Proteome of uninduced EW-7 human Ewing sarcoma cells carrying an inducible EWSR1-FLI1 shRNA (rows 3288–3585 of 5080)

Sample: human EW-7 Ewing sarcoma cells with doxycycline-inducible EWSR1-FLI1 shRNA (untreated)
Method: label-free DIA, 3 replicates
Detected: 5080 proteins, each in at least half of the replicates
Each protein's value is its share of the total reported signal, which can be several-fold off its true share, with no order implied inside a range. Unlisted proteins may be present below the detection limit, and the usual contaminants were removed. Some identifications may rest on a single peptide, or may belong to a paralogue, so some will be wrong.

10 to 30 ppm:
AATF Protein AATF
ABHD16A Phosphatidylserine lipase ABHD16A
ACAA1 3-ketoacyl-CoA thiolase, peroxisomal
ACTN2 Alpha-actinin-2
ADAMTS4 A disintegrin and metalloproteinase with thrombospondin motifs 4
ADPGK ADP-dependent glucokinase
ADSS1 Adenylosuccinate synthetase isozyme 1
AGRN Agrin
ALCAM CD166 antigen
ALKAL2 ALK and LTK ligand 2
ANKRD44 Serine/threonine-protein phosphatase 6 regulatory ankyrin repeat subunit B
ARGLU1 Arginine and glutamate-rich protein 1
ARHGAP30 Rho GTPase-activating protein 30
ARL8A ADP-ribosylation factor-like protein 8A
ARMC1 Armadillo repeat-containing protein 1
ARMC8 Armadillo repeat-containing protein 8
ARMT1 Damage-control phosphatase ARMT1
ARPC5L Actin-related protein 2/3 complex subunit 5-like protein
AS3MT Arsenite methyltransferase
ATP5F1D ATP synthase F(1) complex subunit delta, mitochondrial
ATP5MJ ATP synthase F(0) complex subunit j, mitochondrial
ATP6V1D V-type proton ATPase subunit D
AUP1 Lipid droplet-regulating VLDL assembly factor AUP1
BABAM1 BRISC and BRCA1-A complex member 1
BAK1 Bcl-2 homologous antagonist/killer
BLM RecQ-like DNA helicase BLM
BOLA2 BolA-like protein 2
BRD4 Bromodomain-containing protein 4
CACUL1 CDK2-associated and cullin domain-containing protein 1
CADM4 Cell adhesion molecule 4
CASC3 Protein CASC3
CCDC22 Coiled-coil domain-containing protein 22
CCDC43 Coiled-coil domain-containing protein 43
CCNB1 G2/mitotic-specific cyclin-B1
CD151 CD151 antigen
CD276 CD276 antigen
CD2AP CD2-associated protein
CD47 Leukocyte surface antigen CD47
CDC23 Cell division cycle protein 23 homolog
CDKAL1 Threonylcarbamoyladenosine tRNA methylthiotransferase
CEP131 Centrosomal protein of 131 kDa
CFAP20 Cilia- and flagella-associated protein 20
CFH Complement factor H
CGGBP1 CGG triplet repeat-binding protein 1
CGN Cingulin
CHMP1B Charged multivesicular body protein 1b
CHMP6 Charged multivesicular body protein 6
CIAO2B Cytosolic iron-sulfur assembly component 2B
CKAP2 Cytoskeleton-associated protein 2
CNBP CCHC-type zinc finger nucleic acid binding protein
CNKSR2 Connector enhancer of kinase suppressor of ras 2
COG3 Conserved oligomeric Golgi complex subunit 3
COL16A1 Collagen alpha-1(XVI) chain
COMMD9 COMM domain-containing protein 9
COPS7A COP9 signalosome complex subunit 7a
COQ5 2-methoxy-6-polyprenyl-1,4-benzoquinol methylase, mitochondrial
COX5A Cytochrome c oxidase subunit 5A, mitochondrial
CPD Carboxypeptidase D
CPNE8 Copine-8
CPSF4 Cleavage and polyadenylation specificity factor subunit 4
CTNNA2 Catenin alpha-2
CUX1 Homeobox protein cut-like 1
CYP2S1 Cytochrome P450 2S1
D2HGDH D-2-hydroxyglutarate dehydrogenase, mitochondrial
DCUN1D1 DCN1-like protein 1
DDX10 Probable ATP-dependent RNA helicase DDX10
DDX49 Probable ATP-dependent RNA helicase DDX49
DDX60L Probable ATP-dependent RNA helicase DDX60-like
DENND2A DENN domain-containing protein 2A
DHX36 ATP-dependent DNA/RNA helicase DHX36
DLG2 Disks large homolog 2
DMAP1 DNA methyltransferase 1-associated protein 1
DNAJB12 DnaJ homolog subfamily B member 12
DNMBP Dynamin-binding protein
DSCC1 Sister chromatid cohesion protein DCC1
DVL2 Segment polarity protein dishevelled homolog DVL-2
EFHD1 EF-hand domain-containing protein D1
EFL1 Elongation factor-like GTPase 1
ELMO1 Engulfment and cell motility protein 1
ELOVL5 Very long chain fatty acid elongase 5
EMC7 Endoplasmic reticulum membrane protein complex subunit 7
ENO3 Beta-enolase
ERI3 ERI1 exoribonuclease 3
ETFA Electron transfer flavoprotein subunit alpha, mitochondrial
ETFB Electron transfer flavoprotein subunit beta
EXOC3 Exocyst complex component 3
EXOC5 Exocyst complex component 5
FAM210B Protein FAM210B, mitochondrial
FAM76A Protein FAM76A
FASTKD5 FAST kinase domain-containing protein 5, mitochondrial
FBXL18 F-box/LRR-repeat protein 18
FGR Tyrosine-protein kinase Fgr
FHIP2A FHF complex subunit HOOK interacting protein 2A
FHOD1 FH1/FH2 domain-containing protein 1
FLRT3 Leucine-rich repeat transmembrane protein FLRT3
FTH1 Ferritin heavy chain
FUCA1 Tissue alpha-L-fucosidase
GBE1 1,4-alpha-glucan-branching enzyme
GCLM Glutamate--cysteine ligase regulatory subunit
GLUL Glutamine synthetase
GMNN Geminin
GNAQ Guanine nucleotide-binding protein G(q) subunit alpha
GNPDA2 Glucosamine-6-phosphate deaminase 2
GOLGA2 Golgin subfamily A member 2
GPSM1 G-protein-signaling modulator 1
HDAC7 Histone deacetylase 7
HDHD2 Haloacid dehalogenase-like hydrolase domain-containing protein 2
HIP1 Huntingtin-interacting protein 1
HMGA2 High mobility group protein HMGI-C
HMGN4 High mobility group nucleosome-binding domain-containing protein 4
HPF1 Histone PARylation factor 1
IGSF8 Immunoglobulin superfamily member 8
INPP5D Phosphatidylinositol 3,4,5-trisphosphate 5-phosphatase 1
INTS13 Integrator complex subunit 13
INTS7 Integrator complex subunit 7
ISY1 Pre-mRNA-splicing factor ISY1 homolog
ITCH E3 ubiquitin-protein ligase Itchy homolog
ITGB5 Integrin beta-5
IVNS1ABP Influenza virus NS1A-binding protein
KDM2A Lysine-specific demethylase 2A
KIF13A Kinesin-like protein KIF13A
KIF2C Kinesin-like protein KIF2C
KIRREL1 Kin of IRRE-like protein 1
KLC4 Kinesin light chain 4
KRI1 Protein KRI1 homolog
LCLAT1 Lysocardiolipin acyltransferase 1
LGALS3 Galectin-3
LLPH Protein LLP homolog
LMF2 Lipase maturation factor 2
LRRC1 Leucine-rich repeat-containing protein 1
LSG1 Large subunit GTPase 1 homolog
LTV1 Protein LTV1 homolog
MAGT1 Dolichyl-diphosphooligosaccharide--protein glycosyltransferase subunit MAGT1
MAP2K3 Dual specificity mitogen-activated protein kinase kinase 3
MAPKAPK2 MAP kinase-activated protein kinase 2
MBNL1 Muscleblind-like protein 1
MCAM Cell surface glycoprotein MUC18
MCAT Malonyl-CoA-acyl carrier protein transacylase, mitochondrial
MCCC1 Methylcrotonoyl-CoA carboxylase subunit alpha, mitochondrial
MEAK7 MTOR-associated protein MEAK7
MECR Enoyl-[acyl-carrier-protein] reductase, mitochondrial
MED1 Mediator of RNA polymerase II transcription subunit 1
METTL1 tRNA (guanine-N(7)-)-methyltransferase
MGME1 Mitochondrial genome maintenance exonuclease 1
MICU2 Calcium uptake protein 2, mitochondrial
MMRN2 Multimerin-2
MORC2 ATPase MORC2
MRPL18 Large ribosomal subunit protein uL18m
MRPL20 Large ribosomal subunit protein bL20m
MRPL27 Large ribosomal subunit protein bL27m
MRPL33 Large ribosomal subunit protein bL33m
MRPL41 Large ribosomal subunit protein mL41
MRPL47 Large ribosomal subunit protein uL29m
MRPS10 Small ribosomal subunit protein uS10m
MRPS15 Small ribosomal subunit protein uS15m
MRPS17 Small ribosomal subunit protein uS17m
MRPS25 Small ribosomal subunit protein mS25
MRPS6 Small ribosomal subunit protein bS6m
MT-ND1 NADH-ubiquinone oxidoreductase chain 1
MTPN Myotrophin
MYCBP2 E3 ubiquitin-protein ligase MYCBP2
MYO18A Unconventional myosin-XVIIIa
MYO1B Unconventional myosin-Ib
MYOF Myoferlin
NACC1 Nucleus accumbens-associated protein 1
NAGA Alpha-N-acetylgalactosaminidase
NCBP2 Nuclear cap-binding protein subunit 2
NCBP3 Nuclear cap-binding protein subunit 3
NCOR1 Nuclear receptor corepressor 1
NDUFA5 NADH dehydrogenase [ubiquinone] 1 alpha subcomplex subunit 5
NDUFB3 NADH dehydrogenase [ubiquinone] 1 beta subcomplex subunit 3
NDUFS5 NADH dehydrogenase [ubiquinone] iron-sulfur protein 5
NENF Neudesin
NEO1 Neogenin
NOP10 H/ACA ribonucleoprotein complex subunit 3
NOP16 Nucleolar protein 16
NPTN Neuroplastin
NQO2 Ribosyldihydronicotinamide dehydrogenase [quinone]
NSD3 Histone-lysine N-methyltransferase NSD3
NUBP1 Cytosolic Fe-S cluster assembly factor NUBP1
NUDT9 ADP-ribose pyrophosphatase, mitochondrial
NUP35 Nucleoporin NUP35
OGFOD1 Prolyl 3-hydroxylase OGFOD1
OPTN Optineurin
PARD6B Partitioning defective 6 homolog beta
PARG Poly(ADP-ribose) glycohydrolase
PAXBP1 PAX3- and PAX7-binding protein 1
PBXIP1 Pre-B-cell leukemia transcription factor-interacting protein 1
PCF11 Pre-mRNA cleavage complex 2 protein Pcf11
PDE6D Retinal rod rhodopsin-sensitive cGMP 3',5'-cyclic phosphodiesterase subunit delta
PELO Protein pelota homolog
PEX14 Peroxisomal membrane protein PEX14
PICALM Phosphatidylinositol-binding clathrin assembly protein
PIH1D1 PIH1 domain-containing protein 1
PNO1 RNA-binding protein PNO1
POLA2 DNA polymerase alpha subunit B
POLR1G DNA-directed RNA polymerase I subunit RPA34
POLR3B DNA-directed RNA polymerase III subunit RPC2
POSTN Periostin
PPFIA3 Liprin-alpha-3
PPIL3 Peptidyl-prolyl cis-trans isomerase-like 3
PPIL4 Peptidyl-prolyl cis-trans isomerase-like 4
PPP2R5C Serine/threonine-protein phosphatase 2A 56 kDa regulatory subunit gamma isoform
PRCC Proline-rich protein PRCC
PSMC3IP Homologous-pairing protein 2 homolog
PTDSS2 Phosphatidylserine synthase 2
PTER N-acetyltaurine hydrolase
PTP4A2 Protein tyrosine phosphatase type IVA 2
PTPRB Receptor-type tyrosine-protein phosphatase beta
PWP1 Periodic tryptophan protein 1 homolog
QSOX1 Sulfhydryl oxidase 1
RAB22A Ras-related protein Rab-22A
RAB8A Ras-related protein Rab-8A
RAPGEF2 Rap guanine nucleotide exchange factor 2
RASSF5 Ras association domain-containing protein 5
RBCK1 RanBP-type and C3HC4-type zinc finger-containing protein 1
REEP6 Receptor expression-enhancing protein 6
RENBP N-acylglucosamine 2-epimerase
RETSAT All-trans-retinol 13,14-reductase
RNF114 E3 ubiquitin-protein ligase RNF114
RNF123 E3 ubiquitin-protein ligase RNF123
RPL26L1 Ribosomal protein uL24-like
RRP7A Ribosomal RNA-processing protein 7 homolog A
SAP30BP SAP30-binding protein
SCML2 Sex comb on midleg-like protein 2
SENP3 Sentrin-specific protease 3
SLC29A1 Equilibrative nucleoside transporter 1
SLC30A1 Proton-coupled zinc antiporter SLC30A1
SLC5A6 Sodium-dependent multivitamin transporter
SLTM SAFB-like transcription modulator
SMARCAD1 SWI/SNF-related matrix-associated actin-dependent regulator of chromatin subfamily A containing DEAD/H box 1
SMG8 Nonsense-mediated mRNA decay factor SMG8
SNRNP27 U4/U6.U5 small nuclear ribonucleoprotein 27 kDa protein
SOWAHC Ankyrin repeat domain-containing protein SOWAHC
SP1 Transcription factor Sp1
SPTLC2 Serine palmitoyltransferase 2
SRD5A3 Polyprenal reductase
SRP19 Signal recognition particle 19 kDa protein
STK11IP Serine/threonine-protein kinase 11-interacting protein
STX16 Syntaxin-16
STXBP3 Syntaxin-binding protein 3
SUN1 SUN domain-containing protein 1
SUZ12 Polycomb protein SUZ12
SVIL Supervillin
SYAP1 Synapse-associated protein 1
SYNRG Synergin gamma
TAP1 Antigen peptide transporter 1
TBC1D10B TBC1 domain family member 10B
TBC1D8B TBC1 domain family member 8B
TFB2M Dimethyladenosine transferase 2, mitochondrial
TGOLN2 Trans-Golgi network integral membrane protein 2
THYN1 Thymocyte nuclear protein 1
TIGAR Fructose-2,6-bisphosphatase TIGAR
TIMELESS Protein timeless homolog
TMEM11 Transmembrane protein 11, mitochondrial
TMEM192 Transmembrane protein 192
TMEM222 Transmembrane protein 222
TMEM245 Transmembrane protein 245
TOM1L2 TOM1-like protein 2
TOMM7 Mitochondrial import receptor subunit TOM7 homolog
TONSL Tonsoku-like protein
TOR1AIP2 Torsin-1A-interacting protein 2
TPMT Thiopurine S-methyltransferase
TRABD TraB domain-containing protein
TRAPPC3 Trafficking protein particle complex subunit 3
TRIM33 E3 ubiquitin-protein ligase TRIM33
TRMT2B tRNA (uracil-5-)-methyltransferase homolog B
TSEN15 tRNA-splicing endonuclease subunit Sen15
TST Thiosulfate sulfurtransferase
TTC1 Tetratricopeptide repeat protein 1
TTC14 Tetratricopeptide repeat protein 14
TTC27 Tetratricopeptide repeat protein 27
TTC38 Tetratricopeptide repeat protein 38
TTI1 TELO2-interacting protein 1 homolog
TTL Tubulin--tyrosine ligase
TUT4 Terminal uridylyltransferase 4
TXLNG Gamma-taxilin
TXNDC12 Thioredoxin domain-containing protein 12
TXNRD2 Thioredoxin reductase 2, mitochondrial
UBAP1 Ubiquitin-associated protein 1
UBE2G1 Ubiquitin-conjugating enzyme E2 G1
UBE2H Ubiquitin-conjugating enzyme E2 H
UBL4A Ubiquitin-like protein 4A
UBL5 Ubiquitin-like protein 5
UBLCP1 Ubiquitin-like domain-containing CTD phosphatase 1
UBQLN1 Ubiquilin-1
UQCC1 Ubiquinol-cytochrome c reductase complex assembly factor 1
UTP6 U3 small nucleolar RNA-associated protein 6 homolog
VPS28 Vacuolar protein sorting-associated protein 28 homolog
VPS52 Vacuolar protein sorting-associated protein 52 homolog
WASF1 Actin-binding protein WASF1
WDR46 WD repeat-containing protein 46
ZC3HAV1L Zinc finger CCCH-type antiviral protein 1-like
ZCCHC8 Zinc finger CCHC domain-containing protein 8
ZFP91 E3 ubiquitin-protein ligase ZFP91
ZNF277 Zinc finger protein 277
ZNF346 Zinc finger protein 346
ZNFX1 NFX1-type zinc finger-containing protein 1